CAR 3:0 (entries 1 to 226 of 452)

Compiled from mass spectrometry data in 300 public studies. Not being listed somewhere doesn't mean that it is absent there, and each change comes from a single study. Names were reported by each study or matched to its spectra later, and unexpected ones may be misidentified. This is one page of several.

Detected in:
- blood plasma (Homo sapiens) — 41 studies
- blood serum (Mus musculus) — 22 studies
- liver (Mus musculus) — 21 studies
- blood serum (Homo sapiens) — 17 studies
- blood plasma (Mus musculus) — 13 studies
- kidney (Mus musculus) — 8 studies
- heart (Mus musculus) — 8 studies
- K562 cells (Homo sapiens) — 6 studies
- brain (Mus musculus) — 6 studies
- cecal contents (Mus musculus) — 6 studies
- cerebrospinal fluid (Homo sapiens) — 5 studies
- feces (Homo sapiens) — 5 studies
- lung (Mus musculus) — 5 studies
- feces (Mus musculus) — 5 studies
- cerebrospinal fluid (Mus musculus) — 5 studies
- blood plasma (Rattus norvegicus) — 5 studies
- urine (Homo sapiens) — 4 studies
- blood serum (Rattus norvegicus) — 4 studies
- liver (Homo sapiens) — 3 studies
- red blood cells (Homo sapiens) — 3 studies
- bone marrow (Mus musculus) — 3 studies
- soleus muscle (Mus musculus) — 3 studies
- skeletal muscle (Mus musculus) — 3 studies
- urine (Mus musculus) — 3 studies
- spleen (Mus musculus) — 3 studies
- bone marrow-derived macrophages (Mus musculus) — 3 studies
- gastrocnemius muscle (Mus musculus) — 3 studies
- liver (Rattus norvegicus) — 3 studies
- skeletal muscle (Bos taurus) — 2 studies
- blood serum (Canis lupus familiaris) — 2 studies
- larva (Danio rerio) — 2 studies
- breast cancer cell lines (Homo sapiens) — 2 studies
- kidney cancer cell lines (Homo sapiens) — 2 studies
- liver cancer cell lines (Homo sapiens) — 2 studies
- prostate cancer cell lines (Homo sapiens) — 2 studies
- blood (Homo sapiens) — 2 studies
- skeletal muscle (Homo sapiens) — 2 studies
- breast milk (Homo sapiens) — 2 studies
- left ventricle (Homo sapiens) — 2 studies
- MCF7 cells (Homo sapiens) — 2 studies
- A375 cells (Homo sapiens) — 2 studies
- A549 cells (Homo sapiens) — 2 studies
- CD8 T cells (Mus musculus) — 2 studies
- CD4+ T cells (Mus musculus) — 2 studies
- cecum (Mus musculus) — 2 studies
- retina (Mus musculus) — 2 studies
- colon contents (Mus musculus) — 2 studies
- frontal cortex (Mus musculus) — 2 studies
- hippocampus (Mus musculus) — 2 studies
- hippocampus (Rattus norvegicus) — 2 studies
- right ventricle (Rattus norvegicus) — 2 studies
- feces (microbial community with Homo sapiens) — 2 studies
- whole animal (Aphaenogaster picea) — 1 study
- uterine fluid (Bos taurus) — 1 study
- blood serum (Bos taurus) — 1 study
- embryo (Caenorhabditis elegans) — 1 study
- duodenum (Canis lupus familiaris) — 1 study
- ileum (Canis lupus familiaris) — 1 study
- colon (Canis lupus familiaris) — 1 study
- MDCK cells (Canis lupus familiaris) — 1 study
- hemolymph (Cherax tenuimanus) — 1 study
- head (Drosophila melanogaster) — 1 study
- autonomic ganglia cancer cell lines (Homo sapiens) — 1 study
- biliary tract cancer cell lines (Homo sapiens) — 1 study
- bone cancer cell lines (Homo sapiens) — 1 study
- central nervous system cancer cell lines (Homo sapiens) — 1 study
- endometrium cancer cell lines (Homo sapiens) — 1 study
- haematopoietic and lymphoid cancer cell lines (Homo sapiens) — 1 study
- large intestine cancer cell lines (Homo sapiens) — 1 study
- lung cancer cell lines (Homo sapiens) — 1 study
- esophagus cancer cell lines (Homo sapiens) — 1 study
- ovary cancer cell lines (Homo sapiens) — 1 study
- pancreas cancer cell lines (Homo sapiens) — 1 study
- pleura cancer cell lines (Homo sapiens) — 1 study
- salivary gland cancer cell lines (Homo sapiens) — 1 study
- skin cancer cell lines (Homo sapiens) — 1 study
- soft tissue cancer cell lines (Homo sapiens) — 1 study
- stomach cancer cell lines (Homo sapiens) — 1 study
- thyroid cancer cells (Homo sapiens) — 1 study
- upper aerodigestive tract cancer cell lines (Homo sapiens) — 1 study
- urinary tract cancer cells (Homo sapiens) — 1 study
- scalp (Homo sapiens) — 1 study
- glioma neurospheres (Homo sapiens) — 1 study
- muscle (Homo sapiens) — 1 study
- HT-29 cells (Homo sapiens) — 1 study
- AML cell lines (Homo sapiens) — 1 study
- B-cell ALL cell lines (Homo sapiens) — 1 study
- B-cell lymphoma cell lines (Homo sapiens) — 1 study
- CML cell lines (Homo sapiens) — 1 study
- Ewing sarcoma cell lines (Homo sapiens) — 1 study
- T-cell ALL cell lines (Homo sapiens) — 1 study
- T-cell lymphoma cell lines (Homo sapiens) — 1 study
- bile duct cancer cell lines (Homo sapiens) — 1 study
- chondrosarcoma cell lines (Homo sapiens) — 1 study
- colorectal cancer cell lines (Homo sapiens) — 1 study
- endometrial cancer cell lines (Homo sapiens) — 1 study
- esophageal cancer cell lines (Homo sapiens) — 1 study
- glioma cells (Homo sapiens) — 1 study
- other leukemia cell lines (Homo sapiens) — 1 study
- NSCLC cell lines (Homo sapiens) — 1 study
- small cell lung cancer cells (Homo sapiens) — 1 study
- Burkitt lymphoma cell lines (Homo sapiens) — 1 study
- diffuse large B-cell lymphoma cell lines (Homo sapiens) — 1 study
- Hodgkin lymphoma cell lines (Homo sapiens) — 1 study
- medulloblastoma cell lines (Homo sapiens) — 1 study
- melanoma cell lines (Homo sapiens) — 1 study
- mesothelioma cell lines (Homo sapiens) — 1 study
- multiple myeloma cells (Homo sapiens) — 1 study
- neuroblastoma cell lines (Homo sapiens) — 1 study
- osteosarcoma cell lines (Homo sapiens) — 1 study
- ovarian cancer cell lines (Homo sapiens) — 1 study
- pancreatic cancer cell lines (Homo sapiens) — 1 study
- skin fibroblasts (Homo sapiens) — 1 study
- blood serum (Homo sapiens with Plasmodium falciparum) — 1 study
- fibroblasts (Homo sapiens) — 1 study
- platelets (Homo sapiens) — 1 study
- OVCAR-8 cells (Homo sapiens) — 1 study
- NCI/ADR-RES cells (Homo sapiens) — 1 study
- subcutaneous adipose tissue (Homo sapiens) — 1 study
- visceral adipose tissue (Homo sapiens) — 1 study
- jejunum lumen (Homo sapiens) — 1 study
- 8988T cells (Homo sapiens) — 1 study
- melanoma xenograft tumor (Homo sapiens with Mus musculus) — 1 study
- induced pluripotent stem cells (Homo sapiens) — 1 study
- pluripotent stem cells (Homo sapiens) — 1 study
- definitive endoderm (Homo sapiens) — 1 study
- anterior foregut endoderm (Homo sapiens) — 1 study
- lung progenitor cells (Homo sapiens) — 1 study
- induced neurons (Homo sapiens) — 1 study
- HK-2 cells (Homo sapiens) — 1 study
- 786-O cells (Homo sapiens) — 1 study
- 786-M1A cells (Homo sapiens) — 1 study
- 786-M2A cells (Homo sapiens) — 1 study
- HOG cells (Homo sapiens) — 1 study
- brain organoids (Homo sapiens) — 1 study
- midbrain organoids (Homo sapiens) — 1 study
- saliva (Homo sapiens) — 1 study
- neutrophils (Homo sapiens) — 1 study
- thyroid (Homo sapiens) — 1 study
- fallopian tube epithelial cells (Homo sapiens) — 1 study
- ovarian cancer cells (Homo sapiens) — 1 study
- UOK262 cells (Homo sapiens) — 1 study
- A549 cells (Homo sapiens with Rickettsia parkeri) — 1 study
- amniotic fluid (Homo sapiens) — 1 study
- prostate tumor xenograft (Homo sapiens with Mus musculus) — 1 study
- esophagus (Homo sapiens) — 1 study
- KURAMOCHI cells (Homo sapiens) — 1 study
- CD8 CAR-T cells (Homo sapiens) — 1 study
- primary tumor (Homo sapiens) — 1 study
- metastatic tumor (Homo sapiens) — 1 study
- skin-derived cells (Homo sapiens) — 1 study
- U2OS cells (Homo sapiens) — 1 study
- CAL-120 cells (Homo sapiens) — 1 study
- HCC1806 cells (Homo sapiens) — 1 study
- MDA-MB-231 cells (Homo sapiens) — 1 study
- MDA-MB-468 cells (Homo sapiens) — 1 study
- SUM159PT cells (Homo sapiens) — 1 study
- BT-474 cells (Homo sapiens) — 1 study
- pulmonary artery smooth muscle cells (Homo sapiens) — 1 study
- MDA-MB-453 cells (Homo sapiens) — 1 study
- lymphoblastoid cells (Homo sapiens) — 1 study
- HT-1080 cells (Homo sapiens) — 1 study
- HEK293 cells (Homo sapiens) — 1 study
- T cells (Homo sapiens) — 1 study
- iPSC-derived microglia (Homo sapiens) — 1 study
- CAR-T cells (Homo sapiens) — 1 study
- SEM cells (Homo sapiens) — 1 study
- vitreous humor (Homo sapiens) — 1 study
- A375-VR cells (Homo sapiens) — 1 study
- red blood cells (Homo sapiens with Babesia divergens) — 1 study
- natural killer cells (Homo sapiens) — 1 study
- IMR-90 cells (Homo sapiens) — 1 study
- clear cell renal cell carcinoma (Homo sapiens) — 1 study
- kidney (Homo sapiens) — 1 study
- 143B cells (Homo sapiens) — 1 study
- 143B cells (Homo sapiens with Saccharomyces cerevisiae) — 1 study
- MDS-L cells (Homo sapiens) — 1 study
- glioma stem cells (Homo sapiens) — 1 study
- intestine (Mus musculus) — 1 study
- hindbrain (Mus musculus) — 1 study
- quadriceps muscle (Mus musculus) — 1 study
- hypothalamus (Mus musculus) — 1 study
- nucleus accumbens (Mus musculus) — 1 study
- cecal contents (Mus musculus with Clostridioides difficile) — 1 study
- blood (Mus musculus) — 1 study
- anterior cortex (Mus musculus) — 1 study
- soft tissue sarcoma (Mus musculus) — 1 study
- cecal contents (Mus musculus with Bacteroides thetaiotaomicron) — 1 study
- cecal contents (Mus musculus with Clostridium sporogenes) — 1 study
- cecal contents (Mus musculus with Anaerostipes sp.) — 1 study
- cecal contents (Mus musculus with Citrobacter portucalensis) — 1 study
- feces (Mus musculus with Bacteroides thetaiotaomicron) — 1 study
- feces (Mus musculus with Clostridium sporogenes) — 1 study
- feces (Mus musculus with Anaerostipes sp.) — 1 study
- feces (Mus musculus with Citrobacter portucalensis) — 1 study
- blood serum (Mus musculus with Bacteroides thetaiotaomicron with Collinsella aerofaciens with Eubacterium rectale with Parabacteroides distasonis with Edwardsiella tarda) — 1 study
- blood serum (Mus musculus with Bacteroides thetaiotaomicron with Collinsella aerofaciens with Eubacterium rectale with Parabacteroides distasonis with Edwardsiella tarda with Clostridium sporogenes) — 1 study
- blood serum (Mus musculus with Bacteroides thetaiotaomicron) — 1 study
- blood serum (Mus musculus with Clostridium sporogenes) — 1 study
- blood serum (Mus musculus with Anaerostipes sp.) — 1 study
- blood serum (Mus musculus with Citrobacter portucalensis) — 1 study
- urine (Mus musculus with Bacteroides thetaiotaomicron with Collinsella aerofaciens with Eubacterium rectale with Parabacteroides distasonis with Edwardsiella tarda) — 1 study
- urine (Mus musculus with Bacteroides thetaiotaomicron with Collinsella aerofaciens with Eubacterium rectale with Parabacteroides distasonis with Edwardsiella tarda with Clostridium sporogenes) — 1 study
- urine (Mus musculus with Bacteroides thetaiotaomicron) — 1 study
- urine (Mus musculus with Clostridium sporogenes) — 1 study
- urine (Mus musculus with Anaerostipes sp.) — 1 study
- urine (Mus musculus with Citrobacter portucalensis) — 1 study
- blood plasma (Mus musculus with Plasmodium chabaudi) — 1 study
- heart ventricle (Mus musculus) — 1 study
- peritoneal macrophages (Mus musculus) — 1 study
- red blood cells (Mus musculus) — 1 study
- duodenum (Mus musculus) — 1 study
- colon (Mus musculus) — 1 study
- skeletal muscle (tibialis anterior) (Mus musculus) — 1 study
- skeletal muscle (upper arm) (Mus musculus) — 1 study
- cecum (Mus musculus with Escherichia coli) — 1 study
- tumor-infiltrating neutrophils (Mus musculus) — 1 study
- intestinal epithelial cells (Mus musculus) — 1 study
- Fh1fl/fl cells (Mus musculus) — 1 study
- Fh1-/- cells (Mus musculus) — 1 study
- kidney epithelial cells (Mus musculus) — 1 study
- mesenchymal stem cells (Mus musculus) — 1 study
- spleen B cells (Mus musculus) — 1 study
- macrophages (Mus musculus) — 1 study
- blood CD8+ T cells (Mus musculus) — 1 study
- spleen and lymph node CD8+ T cells (Mus musculus) — 1 study